# Mus musculus D-beta-hydroxybutyrate dehydrogenase, mitochondrial (Bdh1) [Q80XN0] (entries 1 to 220 of 440)

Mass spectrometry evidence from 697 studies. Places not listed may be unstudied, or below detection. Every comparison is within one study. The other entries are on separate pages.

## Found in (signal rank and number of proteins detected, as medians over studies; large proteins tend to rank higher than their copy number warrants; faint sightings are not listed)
- intestinal epithelial cells — no. 160 of 7300 (1 study)
- colon epithelial cells — no. 170 of 5800 (4 studies, 90 to 400)
- gastric epithelial cells — no. 150 of 4400 (1 study)
- hepatocytes — no. 150 of 3900 (5 studies, 96 to 770)
- mixed forebrain culture — no. 140 of 3300 (1 study)
- primary neurons — no. 180 of 5000 (2 studies, 140 to 230)
- small intestine epithelium — no. 190 of 4200 (2 studies, 170 to 200)
- liver — no. 200 of 4500 (97 studies, middle half 140 to 320)
- cortical neurons — no. 210 of 4900 (9 studies, middle half 130 to 280)
- cultured hippocampal neurons — no. 210 of 4400 (1 study)
- soleus muscle — no. 170 of 2700 (9 studies, middle half 160 to 210)
- skeletal muscle fibers — no. 130 of 1500 (3 studies, 84 to 460)
- astrocytes — no. 280 of 6800 (2 studies, 230 to 320)
- brainstem — no. 190 of 3300 (1 study)
- cortical neurons (Mus musculus with West Nile virus) — no. 240 of 4800 (1 study)
- Purkinje cells — no. 190 of 2600 (1 study)
- left ventricle — no. 250 of 4700 (6 studies, 170 to 290)
- kidney — no. 250 of 4600 (29 studies, middle half 170 to 350)
- colon epithelium (Mus musculus with Citrobacter rodentium) — no. 300 of 6300 (1 study)
- proximal colon — no. 290 of 5900 (1 study)
- large intestine — no. 330 of 7300 (1 study)
- suprachiasmatic nucleus — no. 150 of 1500 (1 study)
- distal colon — no. 320 of 6000 (1 study)
- primary hepatocytes — no. 290 of 4900 (2 studies, 150 to 430)
- cecum — no. 270 of 4200 (1 study)
- intestine — no. 360 of 7600 (3 studies, 350 to 510)
- heart — no. 250 of 3400 (33 studies, middle half 180 to 340)
- intestinal organoids — no. 300 of 4600 (3 studies, 200 to 580)
- stomach — no. 380 of 7700 (3 studies, 320 to 490)
- hippocampal neurons — no. 380 of 7300 (2 studies, 120 to 640)
- jejunum — no. 350 of 4500 (4 studies, 180 to 1100)
- hippocampal slice culture — no. 220 of 1800 (1 study)
- right ventricle — no. 380 of 4800 (4 studies, 250 to 420)
- heart infarct border zone — no. 310 of 2900 (1 study)
- corpus callosum — no. 420 of 5100 (2 studies, 320 to 520)
- brain endothelial cells — no. 430 of 4900 (4 studies, 120 to 460)
- prefrontal cortex — no. 470 of 5600 (4 studies, 280 to 670)
- embryonic cerebral cortex — no. 500 of 6200 (2 studies, 350 to 660)
- small intestine — no. 470 of 5200 (3 studies, 450 to 1100)
- hippocampus — no. 440 of 4100 (49 studies, middle half 330 to 560)
- intestinal smooth muscle — no. 230 of 960 (1 study)
- circle of Willis — no. 460 of 4000 (1 study)
- cortico-hippocampal neurons — no. 450 of 3800 (1 study)
- kidney cortex — no. 300 of 1700 (1 study)
- liver-recruited macrophages — no. 500 of 4600 (1 study)
- muscle-tendon junction — no. 430 of 3400 (1 study)
- brain — no. 490 of 4400 (45 studies, middle half 340 to 600)
- cerebral cortex — no. 500 of 4400 (16 studies, middle half 360 to 700)
- thalamus — no. 550 of 5200 (2 studies, 470 to 620)
- frontal cortex — no. 500 of 4200 (3 studies, 420 to 670)
- cortex — no. 450 of 3400 (4 studies, 350 to 860)
- cerebellum — no. 460 of 3500 (12 studies, middle half 310 to 560)
- midbrain — no. 570 of 5100 (1 study)
- colon — no. 480 of 3400 (11 studies, middle half 420 to 670)
- left atrium — no. 620 of 5300 (2 studies, 140 to 1100)
- cardiomyocytes — no. 360 of 1800 (3 studies, 230 to 390)
- Paneth cells — no. 580 of 4600 (1 study)
- striatum — no. 600 of 4700 (11 studies, middle half 480 to 670)
- kidney tubules — no. 690 of 6100 (2 studies, 680 to 700)
- Paneth cells (Mus musculus with Salmonella enterica) — no. 600 of 4600 (1 study)
- heart left ventricle — no. 450 of 2500 (8 studies, middle half 200 to 590)
- thymus — no. 810 of 7800 (3 studies, 560 to 950)
- intestinal crypts — no. 560 of 3800 (2 studies, 360 to 760)
- spinal cord — no. 530 of 3300 (6 studies, 220 to 1200)
- nucleus accumbens — no. 400 of 1700 (4 studies, 180 to 800)
- hypothalamus — no. 690 of 5000 (8 studies, middle half 570 to 900)
- neural retina — no. 780 of 6200 (2 studies, 410 to 1100)
- forebrain excitatory neurons — no. 680 of 4700 (1 study)
- Neuro-2a cells — no. 740 of 5200 (4 studies, 630 to 830)
- colon absorptive progenitor cells — no. 420 of 1600 (1 study)
- T cells — no. 730 of 5100 (4 studies, 630 to 1300)
- osteoclasts — no. 610 of 3400 (1 study)
- motor cortex — no. 480 of 2100 (1 study)
- quadriceps muscle — no. 590 of 3100 (3 studies, 440 to 1100)
- kidney (Mus musculus with Mouse kidney parvovirus) — no. 490 of 2100 (1 study)
- gastrocnemius muscle — no. 600 of 3100 (6 studies, 270 to 1200)
- cortical cultures — no. 710 of 4200 (1 study)
- skeletal muscle — no. 620 of 3200 (10 studies, middle half 460 to 810)
- dorsal root ganglion — no. 990 of 7900 (3 studies, 880 to 1200)
- colon enterocytes — no. 430 of 1500 (1 study)
- olfactory bulb — no. 680 of 3600 (3 studies, 120 to 730)
- diaphragm — no. 880 of 6100 (1 study)
- cortical astrocytes — no. 700 of 3900 (2 studies, 400 to 1000)
- CD8+ T cells — no. 920 of 6500 (15 studies, middle half 660 to 1200)
- colon crypt stem cells — no. 460 of 1600 (1 study)
- medial prefrontal cortex — no. 560 of 2400 (1 study)
- cortical cultures (Mus musculus with Human alphaherpesvirus 1) — no. 730 of 4100 (1 study)
- urine — no. 510 of 2000 (1 study)
- cancer-associated fibroblasts — no. 860 of 5500 (1 study)
- glomeruli — no. 1100 of 9700 (1 study)
- CD4+ T cells — no. 920 of 6100 (9 studies, middle half 820 to 1100)
- Hoxb8 progenitor cells — no. 820 of 4800 (1 study)
- neural stem cells — no. 860 of 5200 (2 studies, 430 to 1300)
- Th17 cells — no. 810 of 4600 (2 studies, 780 to 850)
- right atrium — no. 890 of 5500 (2 studies, 260 to 1500)
- submandibular gland — no. 750 of 3900 (1 study)
- reprogrammed hepatocytes — no. 750 of 3800 (1 study)
- sperm — no. 800 of 4200 (3 studies, 570 to 1100)
- spleen T cells — no. 710 of 3300 (1 study)
- cortical GFP-negative cells — no. 780 of 3900 (2 studies, 780 to 790)
- intestinal crypt (Paneth cell-enriched) — no. 390 of 1000 (1 study)
- naive CD8+ T cells — no. 860 of 4700 (2 studies, 830 to 890)
- retina — no. 770 of 3800 (14 studies, middle half 620 to 890)
- ventral tegmental area — no. 720 of 3200 (1 study)
- ventral mesencephalon — no. 490 of 1500 (1 study)
- caudate putamen — no. 490 of 1500 (1 study)
- cortical projection neurons — no. 490 of 1400 (1 study)
- medial forebrain bundle — no. 500 of 1500 (1 study)
- paw skin — no. 1100 of 6900 (2 studies)
- ileum — no. 530 of 1600 (3 studies, 460 to 900)
- cytotoxic T cells — no. 1100 of 6600 (5 studies, 940 to 1200)
- colon (Mus musculus with Citrobacter rodentium) — no. 930 of 4700 (1 study)
- hippocampal CA pyramidal cell layer — no. 830 of 3800 (1 study)
- activated splenocytes — no. 980 of 5000 (1 study)
- T-cell blasts — no. 910 of 4100 (1 study)
- intestinal villus — no. 470 of 1000 (1 study)
- MIN6 cells — no. 1100 of 5600 (2 studies)
- naive CD4+ T cells — no. 860 of 3500 (4 studies, 400 to 1000)
- colon secretory progenitor cells — no. 510 of 1100 (1 study)
- lymph node T cells — no. 1300 of 7000 (1 study)
- spinal cord stem cell cultures — no. 1100 of 4900 (1 study)
- pluripotent stem cells — no. 1300 of 7000 (1 study)
- dentate gyrus granule cell layer — no. 950 of 3700 (1 study)
- glomerulus — no. 1000 of 4200 (5 studies, 460 to 3200)
- γδT17 cells — no. 1200 of 6100 (1 study)
- bone marrow-derived dendritic cells (Mus musculus with Murine coronavirus) — no. 800 of 2600 (1 study)
- pre-B cells — no. 900 of 3100 (1 study)
- sublingual gland — no. 1000 of 3900 (1 study)
- tendon — no. 890 of 3000 (2 studies, 660 to 1100)
- induced regulatory T cells — no. 1000 of 3800 (1 study)
- feces (microbial community with Mus musculus) — no. 460 of 750 (1 study)
- Hoxb8-derived macrophages — no. 1200 of 5100 (2 studies, 810 to 1600)
- activated CD4+ T cells — no. 1200 of 4600 (2 studies, 1000 to 1300)
- Th2 cells — no. 1500 of 7200 (2 studies, 1200 to 1700)
- triceps brachii muscle — no. 780 of 2000 (1 study)
- IMG microglial cells — no. 1600 of 7700 (2 studies, 1500 to 1600)
- dentate gyrus — no. 1100 of 3800 (2 studies, 480 to 1800)
- B16 cells — no. 1400 of 5600 (1 study)
- splenic CD4+ T cells — no. 760 of 1700 (1 study)
- NSC-34 cells — no. 1500 of 6300 (1 study)
- sciatic nerve — no. 1500 of 6400 (5 studies, 780 to 2300)
- cerebral microvessels — no. 920 of 2300 (1 study)
- B16-F10 cells — no. 1600 of 7400 (1 study)
- neuroblastoma tumor — no. 1800 of 8200 (2 studies, 960 to 2600)
- colonic mucus — no. 770 of 1500 (1 study)
- forebrain — no. 1400 of 4700 (2 studies, 530 to 2200)
- spinal cord neural stem cells — no. 1500 of 5400 (1 study)
- kidney glomerulus — no. 1900 of 8800 (1 study)
- microglia — no. 1700 of 6100 (8 studies, middle half 1600 to 2300)
- blastocyst — no. 1400 of 4400 (3 studies, 1400 to 1900)
- tibialis anterior muscle — no. 1100 of 2300 (2 studies, 910 to 1200)
- LM3 cells — no. 1700 of 5800 (1 study)
- skin — no. 1100 of 2600 (3 studies, 730 to 1600)
- thoracic aorta — no. 2000 of 7900 (1 study)
- Hoxb8-derived neutrophils — no. 1400 of 3900 (1 study)
- pancreatic islets — no. 1900 of 7200 (4 studies, 900 to 2300)
- bone marrow-derived dendritic cells — no. 1200 of 2900 (2 studies, 700 to 1800)
- activated T cells — no. 1100 of 2300 (1 study)
- lung tumor — no. 1700 of 5000 (2 studies, 1200 to 2200)
- pancreatic cancer organoids — no. 1700 of 5100 (1 study)
- neocortex — no. 1700 of 5100 (1 study)
- pancreatic epithelial cells — no. 1800 of 5400 (1 study)
- immortalized bone marrow-derived macrophages — no. 2000 of 6300 (1 study)
- cecal submucosal edema — no. 1200 of 2100 (1 study)
- CGR8 cells — no. 2000 of 6000 (1 study)
- BV-2 cells — no. 2300 of 8100 (1 study)
- morula — no. 1700 of 4300 (2 studies, 1400 to 2000)
- back skin — no. 1500 of 3600 (1 study)
- forepaw — no. 1500 of 3500 (1 study)
- inhibitory forebrain neurons — no. 1700 of 3800 (1 study)
- bone marrow pro/pre-B cells — no. 1800 of 4200 (1 study)
- granulosa cells — no. 1600 of 3200 (1 study)
- posterior presomitic mesoderm — no. 2400 of 7400 (1 study)
- saliva — no. 1500 of 2700 (1 study)
- pancreas — no. 2500 of 7400 (2 studies, 2400 to 2600)
- pelvis — no. 2300 of 6100 (1 study)
- fetal liver HSPCs — no. 1800 of 3800 (1 study)
- testis — no. 2300 of 5900 (7 studies, 1100 to 4000)
- hippocampal graft (Homo sapiens with Mus musculus) — no. 2600 of 7600 (1 study)
- late 2-cell embryo — no. 2200 of 5200 (2 studies, 2100 to 2300)
- embryo head — no. 2600 of 7400 (1 study)
- 8-cell embryo — no. 1900 of 3900 (2 studies, 1700 to 2200)
- Hepa 1-6 cells — no. 2400 of 6100 (2 studies, 2200 to 2600)
- forearm bone — no. 2500 of 6400 (1 study)
- muscle — no. 1800 of 3500 (1 study)
- macrophages — no. 2300 of 5500 (2 studies, 1800 to 2800)
- embryonic stem cells — no. 2300 of 5000 (23 studies, middle half 1600 to 2900)
- mini-oocytes — no. 2500 of 6000 (1 study)
- spleen — no. 2600 of 6600 (9 studies, middle half 2000 to 3400)
- late 1-cell embryo — no. 2300 of 5200 (2 studies, 2300 to 2400)
- BMA3.1A7 cells — no. 2400 of 5500 (1 study)
- reticulocytes — no. 1700 of 2700 (1 study)
- anterior presomitic mesoderm — no. 2800 of 7500 (1 study)
- aortic root — no. 1600 of 2400 (1 study)
- MII oocytes — no. 2400 of 5200 (2 studies, 2200 to 2700)
- activated B cells — no. 3000 of 7800 (2 studies, 2700 to 3200)
- brown adipose tissue — no. 2900 of 7000 (2 studies, 1700 to 4100)
- lung — no. 3100 of 7900 (5 studies, 1500 to 6600)
- spleen B cells — no. 2700 of 5900 (2 studies, 2300 to 3100)
- spermatogonia — no. 2700 of 5900 (2 studies, 2100 to 3400)
- somites — no. 3100 of 7500 (1 study)
- gastruloids — no. 2700 of 5000 (1 study)
- mIMCD3 cells — no. 2900 of 5400 (1 study)
- RAW264.7 cells — no. 2800 of 5300 (3 studies, 1800 to 3200)
- mesangial cells — no. 2300 of 3500 (1 study)
- podocytes — no. 2400 of 3500 (1 study)
- bone marrow — no. 3200 of 6200 (3 studies, 1600 to 4100)
- full-grown oocytes — no. 2600 of 4200 (1 study)
- alveolar macrophages — no. 2600 of 4000 (1 study)
- spinal cord macrophages — no. 3700 of 8400 (1 study)
- cardiac outflow tract — no. 3300 of 6200 (1 study)
- subcutaneous white adipose tissue — no. 3500 of 6900 (2 studies, 3100 to 3900)
- femur — no. 3400 of 6200 (1 study)
- round spermatids — no. 3300 of 6100 (2 studies, 3200 to 3500)
- subcutaneous adipose tissue — no. 4000 of 8700 (1 study)
- B cells — no. 3600 of 7000 (2 studies, 3100 to 4100)
- glomerular endothelial cells — no. 2800 of 4000 (1 study)
- blood progenitor cells — no. 4000 of 8300 (1 study)
- MutuDC cells — no. 3400 of 5200 (1 study)
- pericytes — no. 3400 of 5000 (1 study)